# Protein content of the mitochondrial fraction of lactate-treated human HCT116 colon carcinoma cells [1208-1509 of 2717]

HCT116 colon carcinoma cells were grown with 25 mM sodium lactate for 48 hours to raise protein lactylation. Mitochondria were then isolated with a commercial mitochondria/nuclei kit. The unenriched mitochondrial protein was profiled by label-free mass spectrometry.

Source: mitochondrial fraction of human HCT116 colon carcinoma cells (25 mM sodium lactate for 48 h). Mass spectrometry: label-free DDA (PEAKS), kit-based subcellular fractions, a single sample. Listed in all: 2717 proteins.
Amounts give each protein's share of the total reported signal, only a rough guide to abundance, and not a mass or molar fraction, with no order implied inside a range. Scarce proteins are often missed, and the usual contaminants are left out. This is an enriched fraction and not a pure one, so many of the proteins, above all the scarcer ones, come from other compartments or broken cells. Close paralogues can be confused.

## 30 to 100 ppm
* ACTR1A Alpha-centractin — usual location: cytoplasm and cytoskeleton
* ARF5 ADP-ribosylation factor 5 — usual location: Golgi and cytoplasm
* ARL6IP5 PRA1 family protein 3 — usual location: endoplasmic reticulum and cell membrane
* ATP2B1 Plasma membrane calcium-transporting ATPase 1 — usual location: cell membrane and basolateral cell membrane
* BNIP3L BCL2/adenovirus E1B 19 kDa protein-interacting protein 3-like — usual location: nucleus and endoplasmic reticulum
* BRIX1 Ribosome biogenesis protein BRX1 homolog — usual location: nucleus and nucleolus
* CAND1 Cullin-associated NEDD8-dissociated protein 1 — usual location: cytoplasm and nucleus
* CD276 CD276 antigen — usual location: membrane
* CHP1 Calcineurin B homologous protein 1 — usual location: nucleus and cytoplasm
* CPSF6 Cleavage and polyadenylation specificity factor subunit 6 — usual location: nucleus and nucleoplasm
* CXADR Coxsackievirus and adenovirus receptor — usual location: cell membrane and basolateral cell membrane
* DHRS1 Dehydrogenase/reductase SDR family member 1 — usual location: endoplasmic reticulum
* DKC1 H/ACA ribonucleoprotein complex subunit DKC1 — usual location: nucleus and nucleolus
* DMD Dystrophin — usual location: cell membrane and sarcolemma
* EIF3H Eukaryotic translation initiation factor 3 subunit H — usual location: cytoplasm
* EIF4E Eukaryotic translation initiation factor 4E — usual location: cytoplasm and p-body
* EMC2 ER membrane protein complex subunit 2 — usual location: endoplasmic reticulum
* EMC7 Endoplasmic reticulum membrane protein complex subunit 7 — usual location: endoplasmic reticulum
* EXOC7 Exocyst complex component 7 — usual location: cytoplasm and cytosol
* FARSA Phenylalanine--tRNA ligase alpha subunit — usual location: cytoplasm
* GDPD1 Lysophospholipase D GDPD1 — usual location: cytoplasm and membrane
* GNA11 Guanine nucleotide-binding protein subunit alpha-11 — usual location: cell membrane and cytoplasm
* GSTK1 Glutathione S-transferase kappa 1 — usual location: peroxisome
* GTF2I General transcription factor II-I — usual location: cytoplasm and nucleus
* H2AC21 Histone H2A type 2-B — usual location: nucleus and chromosome
* HDLBP Vigilin — usual location: cytoplasm and nucleus
* HLTF Helicase-like transcription factor — usual location: cytoplasm and nucleus
* IDH2 Isocitrate dehydrogenase [NADP], mitochondrial — usual location: mitochondrion
* IDH3B Isocitrate dehydrogenase [NAD] subunit beta, mitochondrial — usual location: mitochondrion
* IGF2BP2 Insulin-like growth factor 2 mRNA-binding protein 2 — usual location: nucleus and cytoplasm
* IPO7 Importin-7 — usual location: cytoplasm and nucleus
* LAMTOR2 Ragulator complex protein LAMTOR2 — usual location: late endosome membrane and lysosome
* LAMTOR5 Ragulator complex protein LAMTOR5 — usual location: lysosome and cytoplasm
* LYN Tyrosine-protein kinase Lyn — usual location: cell membrane and nucleus
* MAPRE1 Microtubule-associated protein RP/EB family member 1 — usual location: cytoplasm and cytoskeleton
* MPP7 MAGUK p55 subfamily member 7 — usual location: membrane and lateral cell membrane
* NCEH1 Neutral cholesterol ester hydrolase 1 — usual location: cell membrane and microsome
* ODR4 Protein odr-4 homolog — usual location: membrane
* PABPC4 Polyadenylate-binding protein 4 — usual location: cytoplasm
* PEBP1 Phosphatidylethanolamine-binding protein 1 — usual location: cytoplasm
* PET100 Protein PET100 homolog, mitochondrial — usual location: membrane and mitochondrion
* PFKL ATP-dependent 6-phosphofructokinase, liver type — usual location: cytoplasm
* PLGRKT Plasminogen receptor (KT) — usual location: cell membrane
* PNKP Bifunctional polynucleotide phosphatase/kinase — usual location: nucleus and chromosome
* PNPT1 Polyribonucleotide nucleotidyltransferase 1, mitochondrial — usual location: cytoplasm and mitochondrion
* PPIF Peptidyl-prolyl cis-trans isomerase F, mitochondrial — usual location: mitochondrion
* PRNP Major prion protein — usual location: cell membrane and Golgi
* PSMC1 26S proteasome regulatory subunit 4 — usual location: cytoplasm and nucleus
* PSMC3 26S proteasome regulatory subunit 6A — usual location: cytoplasm and nucleus
* PSMC4 26S proteasome regulatory subunit 6B — usual location: cytoplasm and nucleus
* PSMC5 26S proteasome regulatory subunit 8 — usual location: cytoplasm and nucleus
* PSMD1 26S proteasome non-ATPase regulatory subunit 1
* PSMD3 26S proteasome non-ATPase regulatory subunit 3
* PSMD8 26S proteasome non-ATPase regulatory subunit 8
* RAB13 Ras-related protein Rab-13 — usual location: cell membrane and cytoplasmic vesicle membrane
* RALB Ras-related protein Ral-B — usual location: cell membrane and midbody
* RETSAT All-trans-retinol 13,14-reductase — usual location: endoplasmic reticulum
* RHOA Transforming protein RhoA — usual location: cell membrane and cytoplasm
* RRP12 RRP12-like protein — usual location: nucleus and nucleolus
* S100A11 Protein S100-A11 — usual location: cytoplasm and nucleus
* SCAMP3 Secretory carrier-associated membrane protein 3 — usual location: membrane
* SDF4 45 kDa calcium-binding protein — usual location: Golgi and cytoplasm
* SELENOI Ethanolaminephosphotransferase 1 — usual location: endoplasmic reticulum
* SLC27A2 Long-chain fatty acid transport protein 2 — usual location: endoplasmic reticulum and peroxisome
* SLC27A4 Long-chain fatty acid transport protein 4 — usual location: endoplasmic reticulum
* SLC35A4 SLC35A4 upstream open reading frame protein — usual location: mitochondrion
* SMPDL3B Acid sphingomyelinase-like phosphodiesterase 3b — usual location: secreted and cell membrane
* SPTLC2 Serine palmitoyltransferase 2 — usual location: endoplasmic reticulum
* SRP68 Signal recognition particle subunit SRP68 — usual location: cytoplasm and nucleus
* SRP72 Signal recognition particle subunit SRP72 — usual location: cytoplasm and endoplasmic reticulum
* SRRM1 Serine/arginine repetitive matrix protein 1 — usual location: nucleus
* ST14 Suppressor of tumorigenicity 14 protein — usual location: membrane
* STX7 Syntaxin-7 — usual location: early endosome membrane
* SYT1 Synaptotagmin-1 — usual location: cytoplasmic vesicle and secretory vesicle membrane
* TAPBP Tapasin — usual location: endoplasmic reticulum
* TMEM109 Voltage-gated monoatomic cation channel TMEM109 — usual location: nucleus and endoplasmic reticulum
* TOR1AIP2 Torsin-1A-interacting protein 2, isoform IFRG15
* TRAM1 Translocating chain-associated membrane protein 1 — usual location: endoplasmic reticulum
* TST Thiosulfate sulfurtransferase — usual location: mitochondrion
* VKORC1 Vitamin K epoxide reductase complex subunit 1 — usual location: endoplasmic reticulum

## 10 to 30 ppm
* AARS1 Alanine--tRNA ligase, cytoplasmic — usual location: cytoplasm and nucleus
* ABCC1 Multidrug resistance-associated protein 1 — usual location: cell membrane and basolateral cell membrane
* ABHD3 Phospholipase ABHD3 — usual location: membrane
* ACACA Acetyl-CoA carboxylase 1 — usual location: cytoplasm and cytosol
* ACADM Medium-chain specific acyl-CoA dehydrogenase, mitochondrial — usual location: mitochondrion
* ACTR2 Actin-related protein 2 — usual location: cytoplasm and cytoskeleton
* ADAM17 Disintegrin and metalloproteinase domain-containing protein 17 — usual location: cell membrane
* ADGRE5 Adhesion G protein-coupled receptor E5 — usual location: cell membrane and secreted
* AIMP2 Aminoacyl tRNA synthase complex-interacting multifunctional protein 2 — usual location: cytoplasm and cytosol
* ALDH7A1 Alpha-aminoadipic semialdehyde dehydrogenase — usual location: cytoplasm and cytosol
* AREG Amphiregulin — usual location: membrane
* ARHGAP18 Rho GTPase-activating protein 18 — usual location: cytoplasm
* ARL1 ADP-ribosylation factor-like protein 1 — usual location: Golgi and membrane
* ARPC2 Actin-related protein 2/3 complex subunit 2 — usual location: cytoplasm and cytoskeleton
* ARPC3 Actin-related protein 2/3 complex subunit 3 — usual location: cytoplasm and cytoskeleton
* ATP2B4 Plasma membrane calcium-transporting ATPase 4 — usual location: cell membrane and cell projection
* ATXN2L Ataxin-2-like protein — usual location: membrane and cytoplasm
* AUP1 Lipid droplet-regulating VLDL assembly factor AUP1 — usual location: endoplasmic reticulum and lipid droplet
* B3GAT3 Galactosylgalactosylxylosylprotein 3-beta-glucuronosyltransferase 3 — usual location: Golgi
* BAD Bcl2-associated agonist of cell death — usual location: mitochondrion and cytoplasm
* CALU Calumenin — usual location: endoplasmic reticulum and Golgi
* CAPN1 Calpain-1 catalytic subunit — usual location: cytoplasm and cell membrane
* CAPN2 Calpain-2 catalytic subunit — usual location: cytoplasm and cell membrane
* CAPRIN1 Caprin-1 — usual location: cytoplasm and cytoplasmic ribonucleoprotein granule
* CASK Peripheral plasma membrane protein CASK — usual location: nucleus and cytoplasm
* CDK5RAP3 CDK5 regulatory subunit-associated protein 3 — usual location: endoplasmic reticulum and cytoplasm
* CEBPZOS Protein CEBPZOS — usual location: mitochondrion
* CEPT1 Choline/ethanolaminephosphotransferase 1 — usual location: endoplasmic reticulum and nucleus
* CGN Cingulin — usual location: cell junction and tight junction
* CHD4 Chromodomain-helicase-DNA-binding protein 4 — usual location: nucleus and cytoplasm
* COPB2 Coatomer subunit beta' — usual location: cytoplasm and cytosol
* COPE Coatomer subunit epsilon — usual location: cytoplasm and Golgi
* COX14 Cytochrome c oxidase assembly protein COX14 — usual location: mitochondrion
* COX19 Cytochrome c oxidase assembly protein COX19 — usual location: cytoplasm and cytosol
* CRABP2 Cellular retinoic acid-binding protein 2 — usual location: cytoplasm and endoplasmic reticulum
* CSNK1A1 Casein kinase I isoform alpha — usual location: cytoplasm and cytoskeleton
* CSTB Cystatin-B — usual location: cytoplasm and nucleus
* CSTF2 Cleavage stimulation factor subunit 2 — usual location: nucleus
* CTSD Cathepsin D — usual location: lysosome and melanosome
* DDB1 DNA damage-binding protein 1 — usual location: cytoplasm and nucleus
* DDX39A ATP-dependent RNA helicase DDX39A — usual location: nucleus and cytoplasm
* DDX42 ATP-dependent RNA helicase DDX42 — usual location: cytoplasm and nucleus
* DDX52 Probable ATP-dependent RNA helicase DDX52 — usual location: nucleus and nucleolus
* DEGS1 Sphingolipid delta(4)-desaturase DES1 — usual location: mitochondrion and endoplasmic reticulum
* DEK Protein DEK — usual location: nucleus
* DERL1 Derlin-1 — usual location: endoplasmic reticulum
* DERL2 Derlin-2 — usual location: endoplasmic reticulum
* DGAT1 Diacylglycerol O-acyltransferase 1 — usual location: endoplasmic reticulum
* DHX37 Probable ATP-dependent RNA helicase DHX37 — usual location: nucleus and nucleolus
* DIAPH1 Protein diaphanous homolog 1 — usual location: cell membrane and cell projection
* DNAJC10 DnaJ homolog subfamily C member 10 — usual location: endoplasmic reticulum
* DYNLL2 Dynein light chain 2, cytoplasmic — usual location: cytoplasm and cytoskeleton
* EARS2 Nondiscriminating glutamyl-tRNA synthetase EARS2, mitochondrial — usual location: mitochondrion
* EBNA1BP2 Probable rRNA-processing protein EBP2 — usual location: nucleus and nucleolus
* ECHS1 Enoyl-CoA hydratase, mitochondrial — usual location: mitochondrion
* EIF2S2 Eukaryotic translation initiation factor 2 subunit 2 — usual location: cytoplasm and cytosol
* EIF3K Eukaryotic translation initiation factor 3 subunit K — usual location: nucleus and cytoplasm
* EIF3M Eukaryotic translation initiation factor 3 subunit M — usual location: cytoplasm
* EIF4B Eukaryotic translation initiation factor 4B
* EIF6 Eukaryotic translation initiation factor 6 — usual location: cytoplasm and nucleus
* ELAC2 Zinc phosphodiesterase ELAC protein 2 — usual location: mitochondrion and nucleus
* ELOC Elongin-C — usual location: nucleus
* ELOVL5 Very long chain fatty acid elongase 5 — usual location: endoplasmic reticulum and cell projection
* EMC8 ER membrane protein complex subunit 8 — usual location: endoplasmic reticulum
* ENDOD1 Endonuclease domain-containing 1 protein — usual location: secreted
* ERGIC3 Endoplasmic reticulum-Golgi intermediate compartment protein 3 — usual location: endoplasmic reticulum and Golgi
* ESD S-formylglutathione hydrolase — usual location: cytoplasm and cytoplasmic vesicle
* FAM136A Protein FAM136A
* FAM210B Protein FAM210B, mitochondrial — usual location: mitochondrion
* FAU Ubiquitin-like FUBI-ribosomal protein eS30 fusion protein — usual location: cytoplasm and nucleus
* FBXO2 F-box only protein 2 — usual location: cytoplasm and microsome membrane
* FLOT2 Flotillin-2 — usual location: cell membrane and membrane
* FUBP1 Far upstream element-binding protein 1 — usual location: nucleus
* FXR1 RNA-binding protein FXR1 — usual location: cytoplasm and cytoplasmic ribonucleoprotein granule
* G3BP2 Ras GTPase-activating protein-binding protein 2 — usual location: cytoplasm and stress granule
* G6PD Glucose-6-phosphate 1-dehydrogenase — usual location: cytoplasm and cytosol
* GALNT7 N-acetylgalactosaminyltransferase 7 — usual location: Golgi
* GBA1 Lysosomal acid glucosylceramidase — usual location: lysosome
* GET3 ATPase GET3 — usual location: cytoplasm and endoplasmic reticulum
* GLS Glutaminase kidney isoform, mitochondrial — usual location: mitochondrion and cytoplasm
* GMPS GMP synthase [glutamine-hydrolyzing] — usual location: cytoplasm and cytosol
* GNA13 Guanine nucleotide-binding protein subunit alpha-13 — usual location: cell membrane and melanosome
* GNL3 Guanine nucleotide-binding protein-like 3 — usual location: nucleus and nucleolus
* GPAM Glycerol-3-phosphate acyltransferase 1, mitochondrial — usual location: mitochondrion
* GRPEL1 GrpE protein homolog 1, mitochondrial — usual location: mitochondrion
* H2AC25 Histone H2A type 3 — usual location: nucleus and chromosome
* H2AC4 Histone H2A type 1-B/E — usual location: nucleus and chromosome
* H2AC6 Histone H2A type 1-C — usual location: nucleus and chromosome
* HADH Hydroxyacyl-coenzyme A dehydrogenase, mitochondrial — usual location: mitochondrion
* HAUS4 HAUS augmin-like complex subunit 4 — usual location: cytoplasm and cytoskeleton
* HAX1 HCLS1-associated protein X-1 — usual location: mitochondrion and endoplasmic reticulum
* HK2 Hexokinase-2 — usual location: mitochondrion and cytoplasm
* HMGN1 Non-histone chromosomal protein HMG-14 — usual location: nucleus and cytoplasm
* HPCAL1 Hippocalcin-like protein 1 — usual location: membrane
* HSPH1 Heat shock protein 105 kDa — usual location: cytoplasm
* IDI1 Isopentenyl-diphosphate Delta-isomerase 1 — usual location: peroxisome
* IFI27L2 Interferon alpha-inducible protein 27-like protein 2 — usual location: mitochondrion
* IK Protein Red — usual location: nucleus and nucleoplasm
* ISG15 Ubiquitin-like protein ISG15 — usual location: cytoplasm and secreted
* ITM2C Integral membrane protein 2C — usual location: lysosome and cell membrane
* JPT2 Jupiter microtubule associated homolog 2 — usual location: cytoplasm and nucleus
* KDSR 3-ketodihydrosphingosine reductase — usual location: endoplasmic reticulum
* KGD4 Alpha-ketoglutarate dehydrogenase component 4 — usual location: mitochondrion
* KIAA1191 Putative monooxygenase p33MONOX — usual location: cytoplasm
* KPNA3 Importin subunit alpha-4 — usual location: cytoplasm and nucleus
* L2HGDH L-2-hydroxyglutarate dehydrogenase, mitochondrial — usual location: mitochondrion
* LAMTOR3 Ragulator complex protein LAMTOR3 — usual location: late endosome membrane
* LCLAT1 Lysocardiolipin acyltransferase 1 — usual location: endoplasmic reticulum
* LDLR Low-density lipoprotein receptor — usual location: cell membrane and membrane
* LIN7C Protein lin-7 homolog C — usual location: cell membrane and basolateral cell membrane
* LPCAT1 Lysophosphatidylcholine acyltransferase 1 — usual location: endoplasmic reticulum and Golgi
* LY6E Lymphocyte antigen 6E — usual location: cell membrane
* LYPLA1 Acyl-protein thioesterase 1 — usual location: cytoplasm and cell membrane
* MAN2A1 Alpha-mannosidase 2 — usual location: Golgi
* MAP4 Microtubule-associated protein 4 — usual location: cytoplasm and cytoskeleton
* MARCKSL1 MARCKS-related protein — usual location: cytoplasm and cytoskeleton
* MCAM Cell surface glycoprotein MUC18 — usual location: membrane
* MCM7 DNA replication licensing factor MCM7 — usual location: nucleus and chromosome
* METAP1 Methionine aminopeptidase 1 — usual location: cytoplasm
* MGME1 Mitochondrial genome maintenance exonuclease 1 — usual location: mitochondrion
* MIA2 Melanoma inhibitory activity protein 2 — usual location: endoplasmic reticulum
* MICU1 Calcium uptake protein 1, mitochondrial — usual location: mitochondrion
* MISP Mitotic interactor and substrate of PLK1 — usual location: cell junction and focal adhesion
* MMP24OS Protein MMP24OS
* MPV17L2 Mpv17-like protein 2 — usual location: membrane and mitochondrion
* MRPS28 Small ribosomal subunit protein bS1m — usual location: mitochondrion
* MT-ND2 NADH-ubiquinone oxidoreductase chain 2 — usual location: mitochondrion
* MXRA7 Matrix-remodeling-associated protein 7 — usual location: membrane
* MYADM Myeloid-associated differentiation marker — usual location: membrane
* NARS1 Asparagine--tRNA ligase, cytoplasmic — usual location: cytoplasm
* NPLOC4 Nuclear protein localization protein 4 homolog — usual location: cytoplasm and cytosol
* NPM3 Nucleoplasmin-3 — usual location: nucleus and nucleolus
* NPTN Neuroplastin — usual location: cell membrane and postsynaptic density
* NUDC Nuclear migration protein nudC — usual location: cytoplasm and cytoskeleton
* NUP98 Nuclear pore complex protein Nup98-Nup96 — usual location: nucleus and nuclear pore complex
* PAFAH1B2 Platelet-activating factor acetylhydrolase IB subunit alpha2 — usual location: cytoplasm
* PARS2 Probable proline--tRNA ligase, mitochondrial — usual location: mitochondrion
* PBXIP1 Pre-B-cell leukemia transcription factor-interacting protein 1 — usual location: cytoplasm and cytoskeleton
* PDE12 2',5'-phosphodiesterase 12 — usual location: mitochondrion
* PET117 Protein PET117 homolog, mitochondrial — usual location: mitochondrion
* PEX14 Peroxisomal membrane protein PEX14 — usual location: peroxisome
* PHF5A PHD finger-like domain-containing protein 5A — usual location: nucleus
* PHLDA1 Pleckstrin homology-like domain family A member 1 — usual location: cytoplasm and cytoplasmic vesicle
* PIGK GPI-anchor transamidase — usual location: endoplasmic reticulum
* PIGS GPI-anchor transamidase component PIGS — usual location: endoplasmic reticulum
* PIGT GPI-anchor transamidase component PIGT — usual location: endoplasmic reticulum
* PIP4P1 Type 1 phosphatidylinositol 4,5-bisphosphate 4-phosphatase — usual location: late endosome membrane and lysosome
* PLD3 5'-3' exonuclease PLD3 — usual location: endoplasmic reticulum and lysosome
* PLPP2 Phospholipid phosphatase 2 — usual location: membrane and cell membrane
* PNPLA8 Calcium-independent phospholipase A2-gamma — usual location: endoplasmic reticulum and mitochondrion
* PPP1CA Serine/threonine-protein phosphatase PP1-alpha catalytic subunit — usual location: cytoplasm and nucleus
* PQBP1 Polyglutamine-binding protein 1 — usual location: nucleus and cytoplasmic granule
* PRMT1 Protein arginine N-methyltransferase 1 — usual location: nucleus and nucleoplasm
* PRORP Mitochondrial ribonuclease P catalytic subunit — usual location: mitochondrion
* PSMC6 26S proteasome regulatory subunit 10B — usual location: cytoplasm and nucleus
* PSMD12 26S proteasome non-ATPase regulatory subunit 12
* PSMD14 26S proteasome non-ATPase regulatory subunit 14
* PTDSS1 Phosphatidylserine synthase 1 — usual location: endoplasmic reticulum
* RAB31 Ras-related protein Rab-31 — usual location: Golgi and early endosome
* RAB3B Ras-related protein Rab-3B — usual location: cell membrane and Golgi
* RAB6C Ras-related protein Rab-6C — usual location: nucleus and cytoplasm
* RAB6D Ras-related protein Rab-6D
* RAB9A Ras-related protein Rab-9A — usual location: cell membrane and endoplasmic reticulum
* RAVER1 Ribonucleoprotein PTB-binding 1 — usual location: nucleus and cytoplasm
* RBBP4 Histone-binding protein RBBP4 — usual location: nucleus and chromosome
* RBM3 RNA-binding protein 3 — usual location: nucleus and cytoplasm
* RBM39 RNA-binding protein 39 — usual location: nucleus
* RBM4 RNA-binding protein 4 — usual location: nucleus and nucleolus
* RER1 Protein RER1 — usual location: Golgi
* RPS27L Ribosomal protein eS27-like
* RTN3 Reticulon-3 — usual location: endoplasmic reticulum and Golgi
* RTRAF RNA transcription, translation and transport factor protein — usual location: nucleus and cytoplasm
* SARS2 Serine--tRNA ligase, mitochondrial — usual location: mitochondrion
* SCAMP4 Secretory carrier-associated membrane protein 4 — usual location: membrane
* SCP2 Sterol carrier protein 2 — usual location: peroxisome and cytoplasm
* SDC1 Syndecan-1 — usual location: membrane and secreted
* SDF2 Stromal cell-derived factor 2 — usual location: secreted
* SDF2L1 Stromal cell-derived factor 2-like protein 1 — usual location: endoplasmic reticulum
* SEC13 Protein SEC13 homolog — usual location: cytoplasmic vesicle and copii-coated vesicle membrane
* SF3B5 Splicing factor 3B subunit 5 — usual location: nucleus
* SF3B6 Splicing factor 3B subunit 6 — usual location: nucleus
* SKP1 S-phase kinase-associated protein 1
* SLC1A5 Neutral amino acid transporter B(0) — usual location: cell membrane and melanosome
* SLC25A21 Mitochondrial 2-oxodicarboxylate carrier — usual location: mitochondrion
* SLC35E1 Solute carrier family 35 member E1 — usual location: membrane
* SLIT1 Slit homolog 1 protein — usual location: secreted
* SMARCA5 SWI/SNF-related matrix-associated actin-dependent regulator of chromatin subfamily A member 5 — usual location: nucleus and chromosome
* SNRPB2 U2 small nuclear ribonucleoprotein B'' — usual location: nucleus
* SNTB2 Beta-2-syntrophin — usual location: membrane and cytoplasmic vesicle
* SNU13 NHP2-like protein 1 — usual location: nucleus and nucleolus
* SPRY4 Protein sprouty homolog 4 — usual location: cytoplasm and cell projection
* SRSF10 Serine/arginine-rich splicing factor 10 — usual location: nucleus and cytoplasm
* SRSF6 Serine/arginine-rich splicing factor 6 — usual location: nucleus
* ST13 Hsc70-interacting protein — usual location: cytoplasm
* STRAP Serine-threonine kinase receptor-associated protein — usual location: cytoplasm and nucleus
* STRBP Spermatid perinuclear RNA-binding protein — usual location: cytoplasm
* STXBP2 Syntaxin-binding protein 2
* SUCLA2 Succinate--CoA ligase [ADP-forming] subunit beta, mitochondrial — usual location: mitochondrion
* TACO1 Translational activator of cytochrome c oxidase 1 — usual location: mitochondrion
* TAP1 Antigen peptide transporter 1 — usual location: endoplasmic reticulum
* TM9SF1 Transmembrane 9 superfamily member 1 — usual location: lysosome and cytoplasmic vesicle
* TMEM106B Transmembrane protein 106B — usual location: late endosome membrane and lysosome
* TMEM186 Transmembrane protein 186 — usual location: mitochondrion
* TMEM65 Transmembrane protein 65 — usual location: cell membrane and mitochondrion
* TMOD3 Tropomodulin-3 — usual location: cytoplasm and cytoskeleton
* TOMM40L Mitochondrial import receptor subunit TOM40B — usual location: mitochondrion
* TSFM Elongation factor Ts, mitochondrial — usual location: mitochondrion
* TSPAN6 Tetraspanin-6 — usual location: membrane
* TUBA1A Tubulin alpha-1A chain — usual location: cytoplasm and cytoskeleton
* UBAC2 Ubiquitin-associated domain-containing protein 2 — usual location: endoplasmic reticulum
* UBAP2L Ubiquitin-associated protein 2-like — usual location: nucleus and chromosome
* UBR4 E3 ubiquitin-protein ligase UBR4 — usual location: cytoplasm and cytoskeleton
* UFSP2 Ufm1-specific protease 2 — usual location: endoplasmic reticulum and cytoplasm
* UGGT1 UDP-glucose:glycoprotein glucosyltransferase 1 — usual location: endoplasmic reticulum
* UNC45A Protein unc-45 homolog A — usual location: cytoplasm and perinuclear region
* USO1 General vesicular transport factor p115 — usual location: cytoplasm and cytosol
* USP5 Ubiquitin carboxyl-terminal hydrolase 5 — usual location: cytoplasm and stress granule
* VPS35 Vacuolar protein sorting-associated protein 35 — usual location: cytoplasm and membrane
* YARS2 Tyrosine--tRNA ligase, mitochondrial — usual location: mitochondrion
* YES1 Tyrosine-protein kinase Yes — usual location: cell membrane and cytoplasm
* ZNF644 Zinc finger protein 644 — usual location: nucleus
* ZYX Zyxin — usual location: cytoplasm and cytoskeleton